Hordeum vulgare A0A287ISH2 (Ribosomal_L23eN domain-containing protein)

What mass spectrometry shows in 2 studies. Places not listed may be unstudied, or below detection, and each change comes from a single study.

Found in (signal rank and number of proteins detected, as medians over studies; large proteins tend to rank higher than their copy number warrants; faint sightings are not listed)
root tip; #940 of 3900 (1 study)
root; #670 of 1900 (1 study)
shoot; #770 of 1800 (1 study)

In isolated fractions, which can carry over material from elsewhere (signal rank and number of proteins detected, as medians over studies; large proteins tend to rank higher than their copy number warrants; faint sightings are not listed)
root tip, chromosome-depleted fraction; #380 of 4200 (1 study)
root tip, chromosomes; #600 of 3400 (1 study)